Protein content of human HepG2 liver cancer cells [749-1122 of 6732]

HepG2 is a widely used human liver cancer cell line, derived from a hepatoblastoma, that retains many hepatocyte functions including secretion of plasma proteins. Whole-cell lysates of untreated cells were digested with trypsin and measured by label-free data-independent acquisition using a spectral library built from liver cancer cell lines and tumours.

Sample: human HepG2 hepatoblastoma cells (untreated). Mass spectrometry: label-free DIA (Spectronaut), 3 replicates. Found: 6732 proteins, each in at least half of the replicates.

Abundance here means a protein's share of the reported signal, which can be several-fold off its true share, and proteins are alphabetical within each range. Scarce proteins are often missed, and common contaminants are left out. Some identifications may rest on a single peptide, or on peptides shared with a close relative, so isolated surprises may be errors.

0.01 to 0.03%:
* ABCF1 ATP-binding cassette sub-family F member 1
* ACAA2 3-ketoacyl-CoA thiolase, mitochondrial
* ACADVL Very long-chain specific acyl-CoA dehydrogenase, mitochondrial
* ACIN1 Apoptotic chromatin condensation inducer in the nucleus
* ACOX1 Peroxisomal acyl-coenzyme A oxidase 1
* ACSS1 Acetyl-coenzyme A synthetase 2-like, mitochondrial
* ACSS3 Acyl-CoA synthetase short-chain family member 3, mitochondrial
* ACTR3 Actin-related protein 3
* ACY1 Aminoacylase-1
* ADAR Double-stranded RNA-specific adenosine deaminase
* AFG3L2 Mitochondrial inner membrane m-AAA protease component AFG3L2
* AGMAT Guanidino acid hydrolase, mitochondrial
* AGRN Agrin
* AGXT Alanine--glyoxylate aminotransferase
* AKR1C2 Aldo-keto reductase family 1 member C2
* ALDH3A2 Aldehyde dehydrogenase family 3 member A2
* ALDH5A1 Succinate-semialdehyde dehydrogenase, mitochondrial
* ALMS1 Centrosome-associated protein ALMS1
* ANXA7 Annexin A7
* APEH Acylamino-acid-releasing enzyme
* API5 Apoptosis inhibitor 5
* APOE Apolipoprotein E
* ARID3A AT-rich interactive domain-containing protein 3A
* ARPC4 Actin-related protein 2/3 complex subunit 4
* ASAH1 Acid ceramidase
* ASGR2 Asialoglycoprotein receptor 2
* ASPSCR1 Tether containing UBX domain for GLUT4
* ATP11B Phospholipid-transporting ATPase IF
* ATP5MK ATP synthase F(0) complex subunit k, mitochondrial
* ATP5PB ATP synthase peripheral stalk subunit b, mitochondrial
* ATP5PD ATP synthase peripheral stalk subunit d, mitochondrial
* BAX Apoptosis regulator BAX
* BCAM Basal cell adhesion molecule
* BLMH Bleomycin hydrolase
* BOP1 Ribosome biogenesis protein BOP1
* BUB3 Mitotic checkpoint protein BUB3
* CACYBP Calcyclin-binding protein
* CADM1 Cell adhesion molecule 1
* CALR3 Calreticulin-3
* CAND1 Cullin-associated NEDD8-dissociated protein 1
* CARS2 Probable cysteine--tRNA ligase, mitochondrial
* CBX3 Chromobox protein homolog 3
* CCDC171 Coiled-coil domain-containing protein 171
* CEACAM1 Cell adhesion molecule CEACAM1
* CENPV Centromere protein V
* CEPT1 Choline/ethanolaminephosphotransferase 1
* CHCHD3 MICOS complex subunit MIC19
* CHLSN Protein cholesin
* CHN1 N-chimaerin
* CIRBP Cold-inducible RNA-binding protein
* CISD1 CDGSH iron-sulfur domain-containing protein 1
* CLNS1A Methylosome subunit pICln
* CMPK1 UMP-CMP kinase
* CNIH4 Protein cornichon homolog 4
* COPG1 Coatomer subunit gamma-1
* COPZ1 Coatomer subunit zeta-1
* CORO1B Coronin-1B
* CORO1C Coronin-1C
* COX20 Cytochrome c oxidase assembly protein COX20, mitochondrial
* COX4I1 Cytochrome c oxidase subunit 4 isoform 1, mitochondrial
* COX5B Cytochrome c oxidase subunit 5B, mitochondrial
* CPPED1 Serine/threonine-protein phosphatase CPPED1
* CSTF2 Cleavage stimulation factor subunit 2
* CTNNBL1 Beta-catenin-like protein 1
* CTNND1 Catenin delta-1
* CTSA Lysosomal protective protein
* CTSC Dipeptidyl peptidase 1
* CYP27A1 Sterol 26-hydroxylase, mitochondrial
* DAP3 Small ribosomal subunit protein mS29
* DAZAP1 DAZ-associated protein 1
* DCTPP1 dCTP pyrophosphatase 1
* DDAH1 N(G),N(G)-dimethylarginine dimethylaminohydrolase 1
* DDX18 ATP-dependent RNA helicase DDX18
* DDX21 Nucleolar RNA helicase 2
* DDX27 Probable ATP-dependent RNA helicase DDX27
* DDX3X ATP-dependent RNA helicase DDX3X
* DEK Protein DEK
* DNAJB4 DnaJ homolog subfamily B member 4
* DNAJC11 DnaJ homolog subfamily C member 11
* DNM2 Dynamin-2
* DPM1 Dolichol-phosphate mannosyltransferase subunit 1
* DPYSL4 Dihydropyrimidinase-related protein 4
* DYNC1H1 Cytoplasmic dynein 1 heavy chain 1
* EBP 3-beta-hydroxysteroid-Delta(8),Delta(7)-isomerase
* EIF1AX Eukaryotic translation initiation factor 1A, X-chromosomal
* EIF2S1 Eukaryotic translation initiation factor 2 subunit 1
* EIF3B Eukaryotic translation initiation factor 3 subunit B
* EIF3D Eukaryotic translation initiation factor 3 subunit D
* EIF3E Eukaryotic translation initiation factor 3 subunit E
* EIF3F Eukaryotic translation initiation factor 3 subunit F
* EIF3H Eukaryotic translation initiation factor 3 subunit H
* EIF3J Eukaryotic translation initiation factor 3 subunit J
* EIF3K Eukaryotic translation initiation factor 3 subunit K
* EIF4G1 Eukaryotic translation initiation factor 4 gamma 1
* EMC1 ER membrane protein complex subunit 1
* ENPP1 Ectonucleotide pyrophosphatase/phosphodiesterase family member 1
* EPCAM Epithelial cell adhesion molecule
* EPPK1 Epiplakin
* ERGIC1 Endoplasmic reticulum-Golgi intermediate compartment protein 1
* ERLIN2 Erlin-2
* ERMP1 Endoplasmic reticulum metallopeptidase 1
* ERP44 Endoplasmic reticulum resident protein 44
* ETF1 Eukaryotic peptide chain release factor subunit 1
* ETHE1 Persulfide dioxygenase ETHE1, mitochondrial
* EWSR1 RNA-binding protein EWS
* EXOSC2 Exosome complex component RRP4
* FAHD1 Oxaloacetate tautomerase FAHD1, mitochondrial
* FARP1 FERM, ARHGEF and pleckstrin domain-containing protein 1
* FARSB Phenylalanine--tRNA ligase beta subunit
* FDPS Farnesyl pyrophosphate synthase
* FKBP3 Peptidyl-prolyl cis-trans isomerase FKBP3
* FKBP4 Peptidyl-prolyl cis-trans isomerase FKBP4
* FKBP8 Peptidyl-prolyl cis-trans isomerase FKBP8
* FNDC3B Fibronectin type III domain-containing protein 3B
* FREM1 FRAS1-related extracellular matrix protein 1
* GALK1 Galactokinase
* GALM Galactose mutarotase
* GAR1 H/ACA ribonucleoprotein complex subunit 1
* GCN1 Stalled ribosome sensor GCN1
* GCSH Glycine cleavage system H protein, mitochondrial
* GDF15 Growth/differentiation factor 15
* GFM1 Elongation factor G, mitochondrial
* GLDC Glycine dehydrogenase (decarboxylating), mitochondrial
* GNAI2 Guanine nucleotide-binding protein G(i) subunit alpha-2
* GNB1 Guanine nucleotide-binding protein G(I)/G(S)/G(T) subunit beta-1
* GORASP2 Golgi reassembly-stacking protein 2
* GOT1 Aspartate aminotransferase, cytoplasmic
* GTF2I General transcription factor II-I
* HAT1 Histone acetyltransferase type B catalytic subunit
* HDGFL2 Hepatoma-derived growth factor-related protein 2
* HELZ Probable helicase with zinc finger domain
* HEXB Beta-hexosaminidase subunit beta
* HIBADH 3-hydroxyisobutyrate dehydrogenase, mitochondrial
* HLA-C HLA class I histocompatibility antigen, C alpha chain
* HMGB1 High mobility group protein B1
* HNRNPAB Heterogeneous nuclear ribonucleoprotein A/B
* HNRNPUL2 Heterogeneous nuclear ribonucleoprotein U-like protein 2
* HS2ST1 Heparan sulfate 2-O-sulfotransferase 1
* HSDL2 Hydroxysteroid dehydrogenase-like protein 2
* HSPH1 Heat shock protein 105 kDa
* IGF2R Cation-independent mannose-6-phosphate receptor
* IGSF1 Immunoglobulin superfamily member 1
* IK Protein Red
* IKBIP Inhibitor of nuclear factor kappa-B kinase-interacting protein
* IPO5 Importin-5
* IQGAP2 Ras GTPase-activating-like protein IQGAP2
* ITGB6 Integrin beta-6
* JUP Junction plakoglobin
* KARS1 Lysine--tRNA ligase
* KIAA2013 Uncharacterized protein KIAA2013
* KPNA6 Importin subunit alpha-7
* LAD1 Ladinin-1
* LAMC1 Laminin subunit gamma-1
* LARP1 La-related protein 1
* LARS1 Leucine--tRNA ligase, cytoplasmic
* LBR Delta(14)-sterol reductase LBR
* LETM1 Mitochondrial proton/calcium exchanger protein
* LIN9 Protein lin-9 homolog
* LRRC40 Leucine-rich repeat-containing protein 40
* LRRC47 Leucine-rich repeat-containing protein 47
* LSM12 Protein LSM12
* LSM3 U6 snRNA-associated Sm-like protein LSm3
* LTA4H Leukotriene A-4 hydrolase
* MACF1 Microtubule-actin cross-linking factor 1, isoforms 1/2/3/4/5
* MAGOH Protein mago nashi homolog
* MAGOHB Protein mago nashi homolog 2
* MANF Mesencephalic astrocyte-derived neurotrophic factor
* MAPK1 Mitogen-activated protein kinase 1
* MAPRE1 Microtubule-associated protein RP/EB family member 1
* MCCC2 Methylcrotonoyl-CoA carboxylase beta chain, mitochondrial
* MCRS1 Microspherule protein 1
* MESD LRP chaperone MESD
* MFAP2 Microfibrillar-associated protein 2
* MGST1 Microsomal glutathione S-transferase 1
* MLEC Malectin
* MPST 3-mercaptopyruvate sulfurtransferase
* MRPL12 Large ribosomal subunit protein bL12m
* MRPL19 Large ribosomal subunit protein bL19m
* MRPL58 Large ribosomal subunit protein mL62
* MRPS22 Small ribosomal subunit protein mS22
* MSH2 DNA mismatch repair protein Msh2
* MSH6 DNA mismatch repair protein Msh6
* MT-CYB Cytochrome b
* MTDH Protein LYRIC
* MTOR Serine/threonine-protein kinase mTOR
* MTREX Exosome RNA helicase MTR4
* MYBBP1A Myb-binding protein 1A
* MYL12B/MYL12A Myosin regulatory light chain 12B
* MYL6B Myosin light chain 6B
* MYO1C Unconventional myosin-Ic
* NAMPT Nicotinamide phosphoribosyltransferase
* NAP1L1 Nucleosome assembly protein 1-like 1
* NCBP1 Nuclear cap-binding protein subunit 1
* NDUFA12 NADH dehydrogenase [ubiquinone] 1 alpha subcomplex subunit 12
* NDUFA4 Cytochrome c oxidase subunit NDUFA4
* NDUFB10 NADH dehydrogenase [ubiquinone] 1 beta subcomplex subunit 10
* NDUFB5 NADH dehydrogenase [ubiquinone] 1 beta subcomplex subunit 5, mitochondrial
* NDUFB8 NADH dehydrogenase [ubiquinone] 1 beta subcomplex subunit 8, mitochondrial
* NDUFS7 NADH dehydrogenase [ubiquinone] iron-sulfur protein 7, mitochondrial
* NES Nestin
* NIPSNAP1 Protein NipSnap homolog 1
* NNT NAD(P) transhydrogenase, mitochondrial
* NOLC1 Nucleolar and coiled-body phosphoprotein 1
* NOMO2 BOS complex subunit NOMO2
* NOP56 Nucleolar protein 56
* NOP9 Nucleolar protein 9
* NSF Vesicle-fusing ATPase
* NSUN2 RNA cytosine C(5)-methyltransferase NSUN2
* NUCB1 Nucleobindin-1
* NUP205 Nuclear pore complex protein Nup205
* NUP93 Nuclear pore complex protein Nup93
* OAT Ornithine aminotransferase, mitochondrial
* OGDH 2-oxoglutarate dehydrogenase complex component E1
* OLA1 Obg-like ATPase 1
* PACSIN2 Protein kinase C and casein kinase substrate in neurons protein 2
* PAFAH1B2 Platelet-activating factor acetylhydrolase IB subunit alpha2
* PAK1IP1 p21-activated protein kinase-interacting protein 1
* PCMT1 Protein-L-isoaspartate(D-aspartate) O-methyltransferase
* PCYOX1 Prenylcysteine oxidase 1
* PDF Peptide deformylase, mitochondrial
* PEG10 Retrotransposon-derived protein PEG10
* PELP1 Proline-, glutamic acid- and leucine-rich protein 1
* PFKL ATP-dependent 6-phosphofructokinase, liver type
* PGM1 Phosphoglucomutase-1
* PGRMC2 Membrane-associated progesterone receptor component 2
* PIGT GPI-anchor transamidase component PIGT
* PLEC Plectin
* PLIN2 Perilipin-2
* PMPCA Mitochondrial-processing peptidase subunit alpha
* PNN Pinin
* PNP Purine nucleoside phosphorylase
* PNPT1 Polyribonucleotide nucleotidyltransferase 1, mitochondrial
* PPA1 Inorganic pyrophosphatase
* PPIF Peptidyl-prolyl cis-trans isomerase F, mitochondrial
* PPIG Peptidyl-prolyl cis-trans isomerase G
* PPM1G Protein phosphatase 1G
* PPP1CA Serine/threonine-protein phosphatase PP1-alpha catalytic subunit
* PPP1CB Serine/threonine-protein phosphatase PP1-beta catalytic subunit
* PPP2R1A Serine/threonine-protein phosphatase 2A 65 kDa regulatory subunit A alpha isoform
* PRKAR1A cAMP-dependent protein kinase type I-alpha regulatory subunit
* PRR14L Protein PRR14L
* PSMA2 Proteasome subunit alpha type-2
* PSMA4 Proteasome subunit alpha type-4
* PSMA5 Proteasome subunit alpha type-5
* PSMB2 Proteasome subunit beta type-2
* PSMB3 Proteasome subunit beta type-3
* PSMB5 Proteasome subunit beta type-5
* PSMB7 Proteasome subunit beta type-7
* PSMC1 26S proteasome regulatory subunit 4
* PSMC6 26S proteasome regulatory subunit 10B
* PSMD1 26S proteasome non-ATPase regulatory subunit 1
* PSMD14 26S proteasome non-ATPase regulatory subunit 14
* PSMD2 26S proteasome non-ATPase regulatory subunit 2
* PSMD4 26S proteasome non-ATPase regulatory subunit 4
* PSMD6 26S proteasome non-ATPase regulatory subunit 6
* PSMD7 26S proteasome non-ATPase regulatory subunit 7
* PSPC1 Paraspeckle component 1
* PSPH Phosphoserine phosphatase
* PTRH2 Peptidyl-tRNA hydrolase 2, mitochondrial
* PUF60 Poly(U)-binding-splicing factor PUF60
* PYGM Glycogen phosphorylase, muscle form
* RAB10 Ras-related protein Rab-10
* RAB14 Ras-related protein Rab-14
* RAB1A Ras-related protein Rab-1A
* RAB38 Ras-related protein Rab-38
* RAB43 Ras-related protein Rab-43
* RAC1 Ras-related C3 botulinum toxin substrate 1
* RANBP1 Ran-specific GTPase-activating protein
* RANBP2 E3 SUMO-protein ligase RanBP2
* RANGAP1 Ran GTPase-activating protein 1
* RAP1B Ras-related protein Rap-1b
* RAVER1 Ribonucleoprotein PTB-binding 1
* RER1 Protein RER1
* RHOC Rho-related GTP-binding protein RhoC
* RLN2 Prorelaxin H2
* RNGTT mRNA-capping enzyme
* ROCK2 Rho-associated protein kinase 2
* ROMO1 Reactive oxygen species modulator 1
* RPL13 Large ribosomal subunit protein eL13
* RPL14 Large ribosomal subunit protein eL14
* RPL24 Large ribosomal subunit protein eL24
* RPL35A Large ribosomal subunit protein eL33
* RPL7A Large ribosomal subunit protein eL8
* RPRD1B Regulation of nuclear pre-mRNA domain-containing protein 1B
* RPS24 Small ribosomal subunit protein eS24
* RPS28 Small ribosomal subunit protein eS28
* RPS6KA3 Ribosomal protein S6 kinase alpha-3
* RPS9 Small ribosomal subunit protein uS4
* RTKN Rhotekin
* RTRAF RNA transcription, translation and transport factor protein
* RUVBL1 RuvB-like 1
* SAFB Scaffold attachment factor B1
* SAMM50 Sorting and assembly machinery component 50 homolog
* SAR1B Small COPII coat GTPase SAR1B
* SCCPDH Saccharopine dehydrogenase-like oxidoreductase
* SDC1 Syndecan-1
* SDHC Succinate dehydrogenase cytochrome b560 subunit, mitochondrial
* SEC11A Signal peptidase complex catalytic subunit SEC11A
* SEC24C Protein transport protein Sec24C
* SEL1L Protein sel-1 homolog 1
* SEPTIN1 Septin-1
* SEPTIN2 Septin-2
* SEPTIN7 Septin-7
* SF3A1 Splicing factor 3A subunit 1
* SFMBT1 Scm-like with four MBT domains protein 1
* SFXN3 Sideroflexin-3
* SH3TC1 SH3 domain and tetratricopeptide repeat-containing protein 1
* SLC25A11 Mitochondrial 2-oxoglutarate/malate carrier protein
* SLC39A14 Metal cation symporter ZIP14
* SLIRP SRA stem-loop-interacting RNA-binding protein, mitochondrial
* SLTM SAFB-like transcription modulator
* SMU1 WD40 repeat-containing protein SMU1
* SNRNP40 U5 small nuclear ribonucleoprotein 40 kDa protein
* SNRPE Small nuclear ribonucleoprotein E
* SON Protein SON
* SORT1 Sortilin
* SPCS2 Signal peptidase complex subunit 2
* SPCS3 Signal peptidase complex subunit 3
* SRM Spermidine synthase
* SRP72 Signal recognition particle subunit SRP72
* SRP9 Signal recognition particle 9 kDa protein
* SRPRB Signal recognition particle receptor subunit beta
* SRRM2 Serine/arginine repetitive matrix protein 2
* SRSF10 Serine/arginine-rich splicing factor 10
* SRSF2 Serine/arginine-rich splicing factor 2
* SRSF5 Serine/arginine-rich splicing factor 5
* SRSF6 Serine/arginine-rich splicing factor 6
* SSBP1 Single-stranded DNA-binding protein, mitochondrial
* STIP1 Stress-induced-phosphoprotein 1
* SULT1A3/SULT1A4 Sulfotransferase 1A3
* SULT2B1 Sulfotransferase 2B1
* TACO1 Translational activator of cytochrome c oxidase 1
* TBC1D13 TBC1 domain family member 13
* TCERG1 Transcription elongation regulator 1
* TFB1M Dimethyladenosine transferase 1, mitochondrial
* TGM2 Protein-glutamine gamma-glutamyltransferase 2
* THOC2 THO complex subunit 2
* TIMM44 Mitochondrial import inner membrane translocase subunit TIM44
* TIMM50 Mitochondrial import inner membrane translocase subunit TIM50
* TJP2 Tight junction protein 2
* TM9SF2 Transmembrane 9 superfamily member 2
* TM9SF3 Transmembrane 9 superfamily member 3
* TMBIM1 Protein lifeguard 3
* TMED2 Transmembrane emp24 domain-containing protein 2
* TMEM167A Protein kish-A
* TMEM205 Transmembrane protein 205
* TMEM97 Sigma intracellular receptor 2
* TOMM6 Mitochondrial import receptor subunit TOM6 homolog
* TOR1AIP1 Torsin-1A-interacting protein 1
* TPM2 Tropomyosin beta chain
* TRIM23 E3 ubiquitin-protein ligase TRIM23
* TTC38 Tetratricopeptide repeat protein 38
* TUBB6 Tubulin beta-6 chain
* TWF2 Twinfilin-2
* TXNDC12 Thioredoxin domain-containing protein 12
* UBE2I SUMO-conjugating enzyme UBC9
* UBE2K Ubiquitin-conjugating enzyme E2 K
* UBE2V1 Ubiquitin-conjugating enzyme E2 variant 1
* UBXN4 UBX domain-containing protein 4
* UFL1 E3 UFM1-protein ligase 1
* UGP2 UTP--glucose-1-phosphate uridylyltransferase
* UQCR10 Cytochrome b-c1 complex subunit 9
* USP10 Ubiquitin carboxyl-terminal hydrolase 10
* USP7 Ubiquitin carboxyl-terminal hydrolase 7
* UTRN Utrophin
* VAMP2 Vesicle-associated membrane protein 2
* WDR12 Ribosome biogenesis protein WDR12
* WDR43 WD repeat-containing protein 43
* WNK2 Serine/threonine-protein kinase WNK2
* XPO1 Exportin-1
* XRN2 5'-3' exoribonuclease 2
* YIPF6 Protein YIPF6
* ZMPSTE24 CAAX prenyl protease 1 homolog
* ZNF207 BUB3-interacting and GLEBS motif-containing protein ZNF207